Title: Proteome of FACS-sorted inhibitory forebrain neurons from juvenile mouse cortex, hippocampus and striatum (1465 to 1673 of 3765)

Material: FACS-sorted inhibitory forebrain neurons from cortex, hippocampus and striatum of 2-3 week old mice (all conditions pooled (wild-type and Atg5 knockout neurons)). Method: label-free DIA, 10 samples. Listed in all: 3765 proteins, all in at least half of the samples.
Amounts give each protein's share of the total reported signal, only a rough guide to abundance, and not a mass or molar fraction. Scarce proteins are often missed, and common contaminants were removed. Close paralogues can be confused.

rank,symbol,protein,amount (ppm)
1465,Ndufa5,NADH dehydrogenase [ubiquinone] 1 alpha subcomplex subunit 5,60
1466,Src,Proto-oncogene tyrosine-protein kinase Src,60
1467,Eif1/Eif1b,Eukaryotic translation initiation factor 1,60
1468,Cdc42,Cell division control protein 42 homolog,60
1469,Sgpl1,Sphingosine-1-phosphate lyase 1,60
1470,Rbbp5,Retinoblastoma-binding protein 5,60
1471,Bag1,BAG family molecular chaperone regulator 1,60
1472,Cmtr1,Cap-specific mRNA (nucleoside-2'-O-)-methyltransferase 1,60
1473,Timm9,Mitochondrial import inner membrane translocase subunit Tim9,60
1474,Crym,Ketimine reductase mu-crystallin,60
1475,Afg3l2,Mitochondrial inner membrane m-AAA protease component AFG3L2,60
1476,Gba1,Lysosomal acid glucosylceramidase,60
1477,Nckap1,Nck-associated protein 1,59
1478,Srprb,Signal recognition particle receptor subunit beta,59
1479,Sqor,"Sulfide:quinone oxidoreductase, mitochondrial",59
1480,Zc3h13,Zinc finger CCCH domain-containing protein 13,59
1481,Dynlrb1,Dynein light chain roadblock-type 1,59
1482,Psmc6,26S proteasome regulatory subunit 10B,59
1483,Gstz1,Maleylacetoacetate isomerase,59
1484,Lima1,LIM domain and actin-binding protein 1,59
1485,Prep,Prolyl endopeptidase,59
1486,Dock7,Dedicator of cytokinesis protein 7,59
1487,Rbm12b2,RNA-binding protein 12B-B,59
1488,Snx27,Sorting nexin-27,59
1489,Rab1b,Ras-related protein Rab-1B,59
1490,Fam120c,Constitutive coactivator of PPAR-gamma-like protein 2,59
1491,Ctbp2,C-terminal-binding protein 2,59
1492,Chlsn,Cholesin,59
1493,Cd2bp2,CD2 antigen cytoplasmic tail-binding protein 2,59
1494,Sec16a,Protein transport protein Sec16A,59
1495,Mepce,7SK snRNA methylphosphate capping enzyme,59
1496,Tmx2,Thioredoxin-related transmembrane protein 2,59
1497,Pdhx,"Pyruvate dehydrogenase protein X component, mitochondrial",58
1498,Rwdd1,RWD domain-containing protein 1,58
1499,Arid1b,AT-rich interactive domain-containing protein 1B,58
1500,Kifbp,KIF-binding protein,58
1501,Psme2,Proteasome activator complex subunit 2,58
1502,Phyhipl,Phytanoyl-CoA hydroxylase-interacting protein-like,58
1503,Acaa1a,"3-ketoacyl-CoA thiolase A, peroxisomal",58
1504,Lemd3,Inner nuclear membrane protein Man1,58
1505,Nup214,Nuclear pore complex protein Nup214,58
1506,Ppil4,Peptidyl-prolyl cis-trans isomerase-like 4,58
1507,Tmem33,Transmembrane protein 33,58
1508,Ccdc50,Coiled-coil domain-containing protein 50,58
1509,Prune1,Exopolyphosphatase PRUNE1,58
1510,Smc2,Structural maintenance of chromosomes protein 2,58
1511,Septin6,Septin-6,58
1512,Coasy,Bifunctional coenzyme A synthase,58
1513,Mbd3,Methyl-CpG-binding domain protein 3,58
1514,Naa50,N-alpha-acetyltransferase 50,57
1515,Dnaja1,DnaJ homolog subfamily A member 1,57
1516,Nup210,Nuclear pore membrane glycoprotein 210,57
1517,Pbrm1,Protein polybromo-1,57
1518,Map6,Microtubule-associated protein 6,57
1519,Nif3l1,NIF3-like protein 1,57
1520,Cherp,Calcium homeostasis endoplasmic reticulum protein,57
1521,Cyfip2,Cytoplasmic FMR1-interacting protein 2,57
1522,Rtn3,Reticulon-3,57
1523,Adpgk,ADP-dependent glucokinase,57
1524,Nisch,Nischarin,57
1525,Tcf20,Transcription factor 20,57
1526,Fads1,Acyl-CoA (8-3)-desaturase,57
1527,Mark3/Mark1,MAP/microtubule affinity-regulating kinase 3,57
1528,Itgb2,Integrin beta-2,56
1529,Nat10,RNA cytidine acetyltransferase,56
1530,Rprd1a,Regulation of nuclear pre-mRNA domain-containing protein 1A,56
1531,Sel1l,Protein sel-1 homolog 1,56
1532,Vat1,Synaptic vesicle membrane protein VAT-1 homolog,56
1533,Cds2,Phosphatidate cytidylyltransferase 2,56
1534,Pmpcb,Mitochondrial-processing peptidase subunit beta,56
1535,Cdc37,Hsp90 co-chaperone Cdc37,56
1536,Gmpr2,GMP reductase 2,56
1537,Vps11,Vacuolar protein sorting-associated protein 11 homolog,56
1538,Polr2a,DNA-directed RNA polymerase II subunit RPB1,56
1539,Osbp,Oxysterol-binding protein 1,56
1540,Txndc5,Thioredoxin domain-containing protein 5,55
1541,Nudt16l1,Tudor-interacting repair regulator protein,55
1542,F11r,Junctional adhesion molecule A,55
1543,Xrcc6,X-ray repair cross-complementing protein 6,55
1544,Pak1ip1,p21-activated protein kinase-interacting protein 1,55
1545,Clasp1,CLIP-associating protein 1,55
1546,Exosc6,Exosome complex component MTR3,55
1547,Abr,Active breakpoint cluster region-related protein,55
1548,Pls3,Plastin-3,55
1549,Myo1b,Unconventional myosin-Ib,55
1550,Dip2b,Disco-interacting protein 2 homolog B,55
1551,Sephs1,"Selenide, water dikinase 1",55
1552,Ndufs2,"NADH dehydrogenase [ubiquinone] iron-sulfur protein 2, mitochondrial",55
1553,Exosc9,Exosome complex component RRP45,55
1554,Hsdl1,Inactive hydroxysteroid dehydrogenase-like protein 1,55
1555,G3bp2,Ras GTPase-activating protein-binding protein 2,55
1556,Cul2,Cullin-2,55
1557,Tle1,Transducin-like enhancer protein 1,55
1558,Rab6b,Ras-related protein Rab-6B,55
1559,Morc2a,ATPase MORC2A,54
1560,Lrp1,Prolow-density lipoprotein receptor-related protein 1,54
1561,Arpin,Arpin,54
1562,Strbp,Spermatid perinuclear RNA-binding protein,54
1563,Ncbp3,Nuclear cap-binding protein subunit 3,54
1564,Ctnnbl1,Beta-catenin-like protein 1,54
1565,Mien1,Migration and invasion enhancer 1,54
1566,Plgrkt,Plasminogen receptor (KT),54
1567,Wasl,Actin nucleation-promoting factor WASL,54
1568,Mtcl2,Microtubule cross-linking factor 2,54
1569,Zmym4,Zinc finger MYM-type protein 4,54
1570,Zc3h15,Zinc finger CCCH domain-containing protein 15,54
1571,G6pdx,Glucose-6-phosphate 1-dehydrogenase X,54
1572,Adss1,Adenylosuccinate synthetase isozyme 1,54
1573,Gtf3c1,General transcription factor 3C polypeptide 1,54
1574,Naxd,ATP-dependent (S)-NAD(P)H-hydrate dehydratase,53
1575,Nacc1,Nucleus accumbens-associated protein 1,53
1576,Septin9,Septin-9,53
1577,Wdr47,WD repeat-containing protein 47,53
1578,Nup37,Nucleoporin Nup37,53
1579,Terf2,Telomeric repeat-binding factor 2,53
1580,Htatsf1,17S U2 SnRNP complex component HTATSF1,53
1581,Enah,Protein enabled homolog,53
1582,Coro7,Coronin-7,53
1583,Nup160,Nuclear pore complex protein Nup160,53
1584,Pla2g15,Lysosomal phospholipase A and acyltransferase,53
1585,Gdap1,Ganglioside-induced differentiation-associated protein 1,53
1586,Bpnt2,"Golgi-resident adenosine 3',5'-bisphosphate 3'-phosphatase",53
1587,Faf2,FAS-associated factor 2,53
1588,Poglut1,Protein O-glucosyltransferase 1,53
1589,Pin4,Peptidyl-prolyl cis-trans isomerase NIMA-interacting 4,53
1590,Pigs,GPI-anchor transamidase component PIGS,53
1591,Lypla1,Acyl-protein thioesterase 1,52
1592,Ncf2,Neutrophil cytosol factor 2,52
1593,Snx17,Sorting nexin-17,52
1594,Pde12,"2',5'-phosphodiesterase 12",52
1595,As3mt,Arsenite methyltransferase,52
1596,Arih1,E3 ubiquitin-protein ligase ARIH1,52
1597,Creld1,Protein disulfide isomerase Creld1,52
1598,Ppp4c,Serine/threonine-protein phosphatase 4 catalytic subunit,52
1599,Ppp1r10,Serine/threonine-protein phosphatase 1 regulatory subunit 10,52
1600,Nol9,Polynucleotide 5'-hydroxyl-kinase NOL9,52
1601,Pelp1,"Proline-, glutamic acid- and leucine-rich protein 1",52
1602,Anapc1,Anaphase-promoting complex subunit 1,52
1603,Ago1,Protein argonaute-1,52
1604,Cnot2,CCR4-NOT transcription complex subunit 2,52
1605,Gcn1,Stalled ribosome sensor GCN1,52
1606,Slc12a2,Solute carrier family 12 member 2,52
1607,Strn3,Striatin-3,52
1608,Fam169a,Soluble lamin-associated protein of 75 kDa,52
1609,Larp7,La-related protein 7,51
1610,Map4k4,Mitogen-activated protein kinase kinase kinase kinase 4,51
1611,Lancl1,Glutathione S-transferase LANCL1,51
1612,Cryzl1,Quinone oxidoreductase-like protein 1,51
1613,Dpy19l1,Protein C-mannosyl-transferase DPY19L1,51
1614,Strn,Striatin,51
1615,Cyp20a1,Cytochrome P450 20A1,51
1616,Senp3,Sentrin-specific protease 3,51
1617,Acad8,"Isobutyryl-CoA dehydrogenase, mitochondrial",51
1618,Sec23a,Protein transport protein Sec23A,51
1619,Cltb,Clathrin light chain B,51
1620,Stat1,Signal transducer and activator of transcription 1,51
1621,Ubl4a,Ubiquitin-like protein 4A,51
1622,Nrdc,Nardilysin,51
1623,Gabarapl2,Gamma-aminobutyric acid receptor-associated protein-like 2,51
1624,Ago2,Protein argonaute-2,51
1625,Nup98,Nuclear pore complex protein Nup98-Nup96,51
1626,Srsf6,Serine/arginine-rich splicing factor 6,51
1627,Nrm,Nurim,50
1628,Twf1,Twinfilin-1,50
1629,Bag6,Large proline-rich protein BAG6,50
1630,Hdac2,Histone deacetylase 2,50
1631,Dhrs4,Dehydrogenase/reductase SDR family member 4,50
1632,Nampt,Nicotinamide phosphoribosyltransferase,50
1633,Nol4,Nucleolar protein 4,50
1634,Pnkp,Bifunctional polynucleotide phosphatase/kinase,50
1635,Fnbp1l,Formin-binding protein 1-like,50
1636,Exosc8,Exosome complex component RRP43,50
1637,Nfs1,Cysteine desulfurase,50
1638,Suclg2,"Succinate--CoA ligase [GDP-forming] subunit beta, mitochondrial",50
1639,Luc7l3,Luc7-like protein 3,50
1640,Ppih,Peptidyl-prolyl cis-trans isomerase H,50
1641,Ap1b1/Ap2b1,AP-1 complex subunit beta-1,50
1642,Ppt1,Palmitoyl-protein thioesterase 1,50
1643,Hook3,Protein Hook homolog 3,50
1644,Prkaa1,5'-AMP-activated protein kinase catalytic subunit alpha-1,49
1645,Pex19,Peroxisomal biogenesis factor 19,49
1646,Gna13,Guanine nucleotide-binding protein subunit alpha-13,49
1647,Csf1r,Macrophage colony-stimulating factor 1 receptor,49
1648,Kpna3,Importin subunit alpha-4,49
1649,Rps6ka1,Ribosomal protein S6 kinase alpha-1,49
1650,Cdc40,Pre-mRNA-processing factor 17,49
1651,Tbc1d17,TBC1 domain family member 17,49
1652,Ppp1r12a,Protein phosphatase 1 regulatory subunit 12A,49
1653,Pycr2,Pyrroline-5-carboxylate reductase 2,49
1654,Pak3,Serine/threonine-protein kinase PAK 3,49
1655,Ttll12,Tubulin--tyrosine ligase-like protein 12,49
1656,Dcps,m7GpppX diphosphatase,49
1657,Snap29,Synaptosomal-associated protein 29,49
1658,Mtx2,Metaxin-2,49
1659,Gnb2,Guanine nucleotide-binding protein G(I)/G(S)/G(T) subunit beta-2,49
1660,Gphn,Gephyrin,49
1661,Suds3,Sin3 histone deacetylase corepressor complex component SDS3,48
1662,Necap1,Adaptin ear-binding coat-associated protein 1,48
1663,Myo5a,Unconventional myosin-Va,48
1664,Actn1,Alpha-actinin-1,48
1665,Irgq,Immunity-related GTPase family Q protein,48
1666,Gprin1,G protein-regulated inducer of neurite outgrowth 1,48
1667,Tars3,"Threonine--tRNA ligase 2, cytoplasmic",48
1668,Trip12,E3 ubiquitin-protein ligase TRIP12,48
1669,Phyhd1,Phytanoyl-CoA dioxygenase domain-containing protein 1,48
1670,Elp2,Elongator complex protein 2,48
1671,Bckdha,"2-oxoisovalerate dehydrogenase subunit alpha, mitochondrial",48
1672,Acox1,Peroxisomal acyl-coenzyme A oxidase 1,48
1673,Pgam5,"Serine/threonine-protein phosphatase PGAM5, mitochondrial",48